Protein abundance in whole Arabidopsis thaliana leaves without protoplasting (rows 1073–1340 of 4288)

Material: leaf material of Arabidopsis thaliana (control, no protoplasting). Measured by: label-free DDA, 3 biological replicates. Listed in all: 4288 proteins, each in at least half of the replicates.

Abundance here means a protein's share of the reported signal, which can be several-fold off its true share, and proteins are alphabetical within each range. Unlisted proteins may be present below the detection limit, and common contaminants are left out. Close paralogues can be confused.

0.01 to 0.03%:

| Gene name | Protein id | Protein name |
| --- | --- | --- |
| ACO4 | Q06588 | 1-aminocyclopropane-1-carboxylate oxidase 4 |
| ACX3 | P0CZ23 | Acyl-coenzyme A oxidase 3, peroxisomal |
| ADG2 | P55229 | Glucose-1-phosphate adenylyltransferase large subunit 1, chloroplastic |
| AGO1 | O04379 | Protein argonaute 1 |
| AHB2 | O24521 | Anaerobic nitrite reductase AHB2 |
| ALDH12A1 | Q8VZC3 | Delta-1-pyrroline-5-carboxylate dehydrogenase 12A1, mitochondrial |
| ALDH3F1 | Q70E96 | Aldehyde dehydrogenase family 3 member F1 |
| ALY2 | Q8L719 | THO complex subunit 4B |
| AMY3 | Q94A41 | Alpha-amylase 3, chloroplastic |
| APM1 | Q8VZH2 | Aminopeptidase M1 |
| ASN2 | Q9LV77 | Asparagine synthetase [glutamine-hydrolyzing] 2 |
| At1g01800 | AT1G01800 | NAD(P)-binding Rossmann-fold superfamily protein |
| At1g07750 | AT1G07750 | RmlC-like cupins superfamily protein |
| At1g08110 | Q8H0V3 | Lactoylglutathione lyase |
| At1g12570 | AT1G12570 | Glucose-methanol-choline (GMC) oxidoreductase family protein |
| At1g16350 | Q9SA34 | Inosine-5'-monophosphate dehydrogenase 2 |
| At1g28600 | Q94F40 | GDSL esterase/lipase At1g28600 |
| AT1G29050.1 | AT1G29050.1 | TRICHOME BIREFRINGENCE-LIKE 38 |
| At1g48610 | Q94AD1 | Putative DNA-binding protein At1g48610 |
| AT1G48860.1 | AT1G48860.1 | RNA 3'-terminal phosphate cyclase/enolpyruvate transferase, alpha/beta |
| At1g54780 | Q9ZVL6 | UPF0603 protein At1g54780, chloroplastic |
| At1g56580 | AT1G56580 | Protein of unknown function, DUF538 |
| At1g60070 | Q9ZUI6 | AP-1 complex subunit gamma-2 |
| At1g66680 | AT1G66680 | S-adenosyl-L-methionine-dependent methyltransferases superfamily protein |
| At1g67680 | AT1G67680 | SRP72 RNA-binding domain |
| At1g70730 | Q9SGC1 | Probable phosphoglucomutase, cytoplasmic 2 |
| At1g75040 | P28493 | Pathogenesis-related protein 5 |
| At2g03510 | AT2G03510 | SPFH/Band 7/PHB domain-containing membrane-associated protein family |
| At2g19940 | Q93Z70 | Probable N-acetyl-gamma-glutamyl-phosphate reductase, chloroplastic |
| At2g21160 | P45434 | Translocon-associated protein subunit alpha |
| At2g21385 | AT2G21385 | unknown protein. |
| At2g21620 | AT2G21620 | Adenine nucleotide alpha hydrolases-like superfamily protein |
| At2g24420 | AT2G24420 | DNA repair ATPase-related |
| At2g35010 | O64764 | Thioredoxin O1, mitochondrial |
| At2g37690 | AT2G37690 | phosphoribosylaminoimidazole carboxylase, putative / AIR carboxylase, putative |
| At2g44210 | AT2G44210 | Protein of Unknown Function (DUF239) |
| At3g02200 | AT3G02200 | Proteasome component (PCI) domain protein |
| At3g03270 | AT3G03270 | Adenine nucleotide alpha hydrolases-like superfamily protein |
| AT3G07480.1 | AT3G07480.1 | 2Fe-2S ferredoxin-like superfamily protein |
| At3g13860 | Q93ZM7 | Chaperonin CPN60-like 2, mitochondrial |
| At3g17940 | AT3G17940 | Galactose mutarotase-like superfamily protein |
| At3g26450 | AT3G26450 | Polyketide cyclase/dehydrase and lipid transport superfamily protein |
| At3g26720 | P94078 | Alpha-mannosidase At3g26720 |
| At3g49320 | AT3G49320 | Metal-dependent protein hydrolase |
| AT3G62840.1 | AT3G62840.1 | Small nuclear ribonucleoprotein family protein |
| At4g00780 | AT4G00780 | TRAF-like family protein |
| At4g02580 | O22769 | NADH dehydrogenase [ubiquinone] flavoprotein 2, mitochondrial |
| At4g13360 | Q9T0K7 | 3-hydroxyisobutyryl-CoA hydrolase-like protein 3, mitochondrial |
| At4g18030 | Q94EJ6 | Probable methyltransferase PMT14 |
| At4g18810 | AT4G18810 | NAD(P)-binding Rossmann-fold superfamily protein |
| At4g21580 | AT4G21580 | oxidoreductase, zinc-binding dehydrogenase family protein |
| At4g23670 | AT4G23670 | Polyketide cyclase/dehydrase and lipid transport superfamily protein |
| At4g24830 | Q9SZX3 | Argininosuccinate synthase, chloroplastic |
| At4g39680 | AT4G39680 | SAP domain-containing protein |
| At5g06060 | Q9LHT0 | Tropinone reductase homolog At5g06060 |
| At5g06290 | Q9C5R8 | 2-Cys peroxiredoxin BAS1-like, chloroplastic |
| At5g10160 | AT5G10160 | Thioesterase superfamily protein |
| At5g13140 | AT5G13140 | Pollen Ole e 1 allergen and extensin family protein |
| AT5G17710.2 | AT5G17710.2 | Co-chaperone GrpE family protein |
| At5g18430 | Q5PNZ0 | GDSL esterase/lipase At5g18430 |
| AT5G19820.1 | AT5G19820.1 | ARM repeat superfamily protein |
| At5g26710 | O82462 | Glutamate--tRNA ligase, cytoplasmic |
| At5g36230 | AT5G36230 | ARM repeat superfamily protein |
| At5g40450 | AT5G40450 | unknown protein |
| At5g41050 | AT5G41050 | Pollen Ole e 1 allergen and extensin family protein |
| At5g48900 | Q93WF1 | Probable pectate lyase 20 |
| At5g49900 | AT5G49900 | Beta-glucosidase, GBA2 type family protein |
| At5g53140 | Q94AT1 | Probable protein phosphatase 2C 76 |
| AT5G56350.1 | AT5G56350.1 | Pyruvate kinase family protein |
| At5g59870 | Q9FJE8 | Probable histone H2A.7 |
| ATR2 | Q9SUM3 | NADPH--cytochrome P450 reductase 2 |
| BGAL9 | Q9SCV3 | Beta-galactosidase 9 |
| BIG5 | F4IXW2 | Brefeldin A-inhibited guanine nucleotide-exchange protein 5 |
| CAS1 | P38605 | Cycloartenol synthase |
| CCH | O82089 | Copper transport protein CCH |
| CCR1 | Q9S9N9 | Cinnamoyl-CoA reductase 1 |
| CESA5 | Q8L778 | Cellulose synthase A catalytic subunit 5 [UDP-forming] |
| CIB22 | Q945M1 | NADH dehydrogenase [ubiquinone] 1 beta subcomplex subunit 9 |
| CLPP5 | Q9S834 | ATP-dependent Clp protease proteolytic subunit 5, chloroplastic |
| CLPT1 | Q93WL3 | ATP-dependent Clp protease ATP-binding subunit CLPT1, chloroplastic |
| CPN10 | P34893 | 10 kDa chaperonin, mitochondrial |
| CRT3 | O04153 | Calreticulin-3 |
| CTL1 | Q9MA41 | Chitinase-like protein 1 |
| CURT1B | Q8LCA1 | Protein CURVATURE THYLAKOID 1B, chloroplastic |
| CUT1 | Q9XF43 | 3-ketoacyl-CoA synthase 6 |
| CYP73A5 | P92994 | Trans-cinnamate 4-monooxygenase |
| CYP79F1 | Q949U1 | Dihomomethionine N-hydroxylase |
| CYS4 | Q84WT8 | Cysteine proteinase inhibitor 4 |
| DDI1 | Q1EBV4 | Protein DNA-DAMAGE INDUCIBLE 1 |
| DEGP1 | O22609 | Protease Do-like 1, chloroplastic |
| DF1 | Q9C6K3 | Trihelix transcription factor DF1 |
| DRP1E | Q9FNX5 | Phragmoplastin DRP1E |
| DXR | Q9XFS9 | 1-deoxy-D-xylulose 5-phosphate reductoisomerase, chloroplastic |
| DXS | Q38854 | 1-deoxy-D-xylulose-5-phosphate synthase, chloroplastic |
| EMB1027 | O23247 | Arginine--tRNA ligase, chloroplastic/mitochondrial |
| EMB2360 | P42770 | Glutathione reductase, chloroplastic |
| ENODL15 | Q9SZ51 | Early nodulin-like protein 15 |
| ERF1-2 | Q9LPV8 | Eukaryotic peptide chain release factor subunit 1-2 |
| EXL1 | Q9C6E4 | Protein EXORDIUM-like 1 |
| FAAH | Q7XJJ7 | Fatty acid amide hydrolase |
| FIP1 | Q9SE96 | GEM-like protein 1 |
| FKBP16-4 | Q9SR70 | Peptidyl-prolyl cis-trans isomerase FKBP16-4, chloroplastic |
| FLA16 | Q8RWC5 | Fasciclin-like arabinogalactan protein 16 |
| GASA4 | P46690 | Gibberellin-regulated protein 4 |
| GDI1 | Q96254 | Guanosine nucleotide diphosphate dissociation inhibitor 1 |
| GDPD5 | Q9C907 | Glycerophosphodiester phosphodiesterase GDPD5 |
| GDPDL3 | Q9SZ11 | Glycerophosphodiester phosphodiesterase GDPDL3 |
| GLDH | Q9SU56 | L-galactono-1,4-lactone dehydrogenase, mitochondrial |
| GSTF10 | P42761 | Glutathione S-transferase F10 |
| GSTU13 | Q9FUS6 | Glutathione S-transferase U13 |
| GSTU5 | P46421 | Glutathione S-transferase U5 |
| HEME2 | O22886 | Uroporphyrinogen decarboxylase 2, chloroplastic |
| HISN1B | Q8GSJ1 | ATP phosphoribosyltransferase 2, chloroplastic |
| HOP2 | Q5XEP2 | Hsp70-Hsp90 organizing protein 2 |
| HPR2 | Q9CA90 | Glyoxylate/hydroxypyruvate reductase A HPR2 |
| IF3-2 | O82234 | Translation initiation factor IF3-2, chloroplastic |
| ILA | F4I893 | Protein ILITYHIA |
| IMPA2 | F4JL11 | Importin subunit alpha-2 |
| IPP1 | Q38929 | Isopentenyl-diphosphate Delta-isomerase I, chloroplastic |
| ISPF | Q9CAK8 | 2-C-methyl-D-erythritol 2,4-cyclodiphosphate synthase, chloroplastic |
| KAS2 | Q9C9P4 | 3-oxoacyl-[acyl-carrier-protein] synthase II, chloroplastic |
| LACS6 | Q8LPS1 | Long chain acyl-CoA synthetase 6, peroxisomal |
| LACS8 | Q9SJD4 | Long chain acyl-CoA synthetase 8 |
| LTA3 | Q0WQF7 | Dihydrolipoyllysine-residue acetyltransferase component 1 of pyruvate dehydrogenase complex, mitochondrial |
| MAP70.1 | Q9C9X0 | Microtubule-associated protein 70-1 |
| MCTP6 | Q9SKA3 | Multiple C2 domain and transmembrane region protein 6 |
| MIRO1 | Q8RXF8 | Mitochondrial Rho GTPase 1 |
| MLP423 | Q93VR4 | MLP-like protein 423 |
| MUR1 | P93031 | GDP-mannose 4,6 dehydratase 2 |
| NAT6 | Q27GI3 | Nucleobase-ascorbate transporter 6 |
| NDB2 | Q94BV7 | External alternative NAD(P)H-ubiquinone oxidoreductase B2, mitochondrial |
| NFYB2 | Q9FGJ3 | Nuclear transcription factor Y subunit B-2 |
| NSH3 | Q8RY23 | Nucleoside hydrolase 3 |
| NSP5 | Q93XW5 | Thiohydroximate-O-sulfate sulfur/sulfate-lyase (nitrile-forming) NSP5 |
| NTF2 | Q9FME2 | Nuclear transport factor 2 |
| NTRC | O22229 | NADPH-dependent thioredoxin reductase 3 |
| NUDT3 | Q8L831 | Nudix hydrolase 3 |
| OEP37 | O80565 | Outer envelope pore protein 37, chloroplastic |
| OXP1 | Q9FIZ7 | 5-oxoprolinase 1 |
| PAP3 | O82291 | Probable plastid-lipid-associated protein 3, chloroplastic |
| PAP8 | Q941D3 | Probable plastid-lipid-associated protein 8, chloroplastic |
| PATL4 | Q94C59 | Patellin-4 |
| PBE1 | O23717 | Proteasome subunit beta type-5-A |
| PDIL1-2 | Q9SRG3 | Protein disulfide isomerase-like 1-2 |
| PDS | Q07356 | 15-cis-phytoene desaturase, chloroplastic/chromoplastic |
| PER39 | Q9SUT2 | Peroxidase 39 |
| petB | P56773 | Cytochrome b6 |
| PFK5 | Q8VYN6 | ATP-dependent 6-phosphofructokinase 5, chloroplastic |
| PFK7 | Q9C5J7 | ATP-dependent 6-phosphofructokinase 7 |
| PGMP | Q9SCY0 | Phosphoglucomutase, chloroplastic |
| PIP1-2 | Q06611 | Aquaporin PIP1-2 |
| PKP1 | Q9LIK0 | Plastidial pyruvate kinase 1, chloroplastic |
| PME32 | Q9LXK7 | Probable pectinesterase/pectinesterase inhibitor 32 |
| PME34 | Q9M3B0 | Probable pectinesterase/pectinesterase inhibitor 34 |
| PNSL5 | Q9ASS6 | Photosynthetic NDH subunit of lumenal location 5, chloroplastic |
| PP2A3 | Q07100 | Serine/threonine-protein phosphatase PP2A-3 catalytic subunit |
| PRP19B | O22785 | Pre-mRNA-processing factor 19 homolog 2 |
| PXG4 | Q9CAB7 | Probable peroxygenase 4 |
| PYD1 | Q9LVI9 | Dihydropyrimidine dehydrogenase (NADP(+)), chloroplastic |
| PYRB | P49077 | Aspartate carbamoyltransferase, chloroplastic |
| RAD23D | Q84L30 | Ubiquitin receptor RAD23d |
| RAF1.2 | Q9SR19 | Rubisco accumulation factor 1.2, chloroplastic |
| RALF23 | Q9LUS7 | Rapid alkalinization factor 23 |
| RD19A | P43296 | Cysteine protease RD19A |
| RD21B | Q9FMH8 | Probable cysteine protease RD21B |
| RGGB | O23593 | RGG repeats nuclear RNA binding protein B |
| RIBA1 | P47924 | Bifunctional riboflavin biosynthesis protein RIBA 1, chloroplastic |
| RPL10 | Q9FY50 | Large ribosomal subunit protein uL10c |
| RPL21A | Q43291 | Large ribosomal subunit protein eL21z/eL21y |
| RPL27 | Q9FLN4 | Large ribosomal subunit protein bL27c |
| RPL28C | Q9M0E2 | Large ribosomal subunit protein eL28y |
| RPL35A | Q9SF53 | Large ribosomal subunit protein uL29z |
| RPL8C | Q42064 | Large ribosomal subunit protein uL2x |
| RPN2B | Q9MAT0 | 26S proteasome non-ATPase regulatory subunit 1 homolog B |
| RPN5A | Q9FIB6 | 26S proteasome non-ATPase regulatory subunit 12 homolog A |
| RPS7B | Q9M885 | Small ribosomal subunit protein eS7y |
| SAM1 | P23686 | S-adenosylmethionine synthase 1 |
| SBT5.6 | Q9FK76 | Subtilisin-like protease SBT5.6 |
| SCPL27 | Q9SFB5 | Serine carboxypeptidase-like 27 |
| SDH | Q9FJ95 | Sorbitol dehydrogenase |
| SDRA | Q9S9W2 | Short-chain dehydrogenase/reductase SDRA |
| SEC13A | Q9SRI1 | Protein transport protein SEC13 homolog A |
| SKD1 | Q9ZNT0 | Protein SUPPRESSOR OF K(+) TRANSPORT GROWTH DEFECT 1 |
| SOT16 | Q9C9D0 | Cytosolic sulfotransferase 16 |
| SSL12 | P94111 | Protein STRICTOSIDINE SYNTHASE-LIKE 12 |
| SSL9 | Q9M1J6 | Protein STRICTOSIDINE SYNTHASE-LIKE 9 |
| STP1 | P23586 | Sugar transport protein 1 |
| STR1 | O64530 | Thiosulfate/3-mercaptopyruvate sulfurtransferase 1, mitochondrial |
| SUMO2 | Q9FLP6 | Small ubiquitin-related modifier 2 |
| SWEET11 | Q9SMM5 | Bidirectional sugar transporter SWEET11 |
| TIC40 | Q9FMD5 | Protein TIC 40, chloroplastic |
| TIF3D1 | P56820 | Eukaryotic translation initiation factor 3 subunit D |
| TIF4A-2 | P41377 | Eukaryotic initiation factor 4A-2 |
| TPS7 | Q9LMI0 | Probable alpha,alpha-trehalose-phosphate synthase [UDP-forming] 7 |
| U2A' | P43333 | U2 small nuclear ribonucleoprotein A' |
| U2AF65A | O23212 | Splicing factor U2af large subunit A |
| VHA-F | Q9ZQX4 | V-type proton ATPase subunit F |
| WDR5A | Q9M2Z2 | COMPASS-like H3K4 histone methylase component WDR5A |
| WHY1 | Q9M9S3 | Single-stranded DNA-binding protein WHY1, chloroplastic |
| XTH22 | Q38857 | Xyloglucan endotransglucosylase/hydrolase protein 22 |

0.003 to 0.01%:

| Gene | Protein id | Protein |
| --- | --- | --- |
| ACA8 | Q9LF79 | Calcium-transporting ATPase 8, plasma membrane-type |
| AGP31 | Q9FZA2 | Non-classical arabinogalactan protein 31 |
| ALDH10A8 | Q9S795 | Aminoaldehyde dehydrogenase ALDH10A8, chloroplastic |
| APXT | Q42593 | L-ascorbate peroxidase T, chloroplastic |
| AT1G48620.1 | AT1G48620.1 | high mobility group A5 |
| At1g51060 | Q9C681 | Probable histone H2A.1 |
| At1g60000 | AT1G60000 | RNA-binding (RRM/RBD/RNP motifs) family protein |
| At1g62020 | Q94A40 | Coatomer subunit alpha-1 |
| AT1G74910.1 | AT1G74910.1 | ADP-glucose pyrophosphorylase family protein |
| At1g76140 | AT1G76140 | Prolyl oligopeptidase family protein |
| At2g34040 | AT2G34040 | Apoptosis inhibitory protein 5 (API5) |
| At2g40660 | AT2G40660 | Nucleic acid-binding, OB-fold-like protein |
| At3g04830 | AT3G04830 | Protein prenylyltransferase superfamily protein |
| At3g44330 | AT3G44330 | INVOLVED IN: protein processing |
| At3g59980 | AT3G59980 | Nucleic acid-binding, OB-fold-like protein |
| At4g27585 | AT4G27585 | SPFH/Band 7/PHB domain-containing membrane-associated protein family |
| At4g36195 | AT4G36195 | Serine carboxypeptidase S28 family protein |
| At4g37300 | AT4G37300 | maternal effect embryo arrest 59 |
| At5g02160 | AT5G02160 | unknown protein |
| At5g10730 | AT5G10730 | NAD(P)-binding Rossmann-fold superfamily protein |
| AT5G11720.1 | AT5G11720.1 | Glycosyl hydrolases family 31 protein |
| At5g19440 | AT5G19440 | NAD(P)-binding Rossmann-fold superfamily protein |
| At5g39570 | Q9FKA5 | Uncharacterized protein At5g39570 |
| AT5G41970.1 | AT5G41970.1 | Metal-dependent protein hydrolase |
| BXL2 | Q94KD8 | Probable beta-D-xylosidase 2 |
| CAD4 | P48523 | Cinnamyl alcohol dehydrogenase 4 |
| CATHB2 | Q93VC9 | Cathepsin B-like protease 2 |
| CBSX2 | Q9C5D0 | CBS domain-containing protein CBSX2, chloroplastic |
| CHMP1B | Q9SSM4 | ESCRT-related protein CHMP1B |
| CLPR3 | Q8L770 | ATP-dependent Clp protease proteolytic subunit-related protein 3, chloroplastic |
| CRWN1 | F4HRT5 | Protein CROWDED NUCLEI 1 |
| CYCLASE2 | Q94JT5 | Cyclase-like protein 2 |
| DJ1F | Q9M1G8 | DJ-1 protein homolog F |
| FAH | Q8RW90 | Fumarylacetoacetase |
| FMOGS-OX3 | Q9SXE1 | Flavin-containing monooxygenase FMO GS-OX3 |
| GPAT4 | Q9LMM0 | Glycerol-3-phosphate 2-O-acyltransferase 4 |
| HHL1 | Q8LDL0 | Protein HHL1, chloroplastic |
| HOP1 | Q9LNB6 | Hsp70-Hsp90 organizing protein 1 |
| IBI1 | Q9M084 | Aspartate--tRNA ligase 2, cytoplasmic |
| LON1 | P93655 | Lon protease homolog 1, mitochondrial |
| LPA3 | Q8H0W0 | Protein LPA3 |
| MRF3 | Q8W4Q4 | MA3 DOMAIN-CONTAINING TRANSLATION REGULATORY FACTOR 3 |
| NAD-ME1 | Q9SIU0 | NAD-dependent malic enzyme 1, mitochondrial |
| NRPB3 | Q39211 | DNA-directed RNA polymerases II, IV and V subunit 3 |
| OEP24B | Q8H0Y1 | Outer envelope pore protein 24B, chloroplastic |
| OVA9 | Q8W4F3 | Glutamine--tRNA ligase, cytoplasmic |
| PAE3 | O80731 | Pectin acetylesterase 3 |
| PAP29 | Q9FMK9 | Probable inactive purple acid phosphatase 29 |
| PDC2 | Q9FFT4 | Pyruvate decarboxylase 2 |
| PDIL1-3 | Q8VX13 | Protein disulfide isomerase-like 1-3 |
| PPC3 | Q84VW9 | Phosphoenolpyruvate carboxylase 3 |
| PURA1 | Q9SKZ1 | Transcription factor Pur-alpha 1 |
| RANGAP1 | Q9LE82 | RAN GTPase-activating protein 1 |
| RPL10AB | P59230 | Large ribosomal subunit protein uL1y |
| RPL10C | Q93W22 | Large ribosomal subunit protein uL16x |
| RPL35D | Q9LZ41 | Large ribosomal subunit protein uL29w |
| RPP2B | Q9SLF7 | Large ribosomal subunit protein P2y |
| RPS10 | Q9LK61 | Small ribosomal subunit protein uS10c |
| RPS16C | Q42340 | Small ribosomal subunit protein uS9x |
| RPS26C | Q9LYK9 | Small ribosomal subunit protein eS26x |
| RPS2C | P49688 | Small ribosomal subunit protein uS5x |
| RPS6 | Q8VY91 | Small ribosomal subunit protein bS6c |
| SEC23F | Q8VXX0 | Protein transport protein SEC23 F |
| SSU3 | Q9LYT7 | 3-isopropylmalate dehydratase small subunit 3 |
| TUBB6 | P29514 | Tubulin beta-6 chain |
| UXS4 | Q8S8T4 | UDP-glucuronic acid decarboxylase 4 |
| VDAC4 | Q9FKM2 | Mitochondrial outer membrane protein porin 4 |
| VHA-d1 | Q9LJI5 | V-type proton ATPase subunit d1 |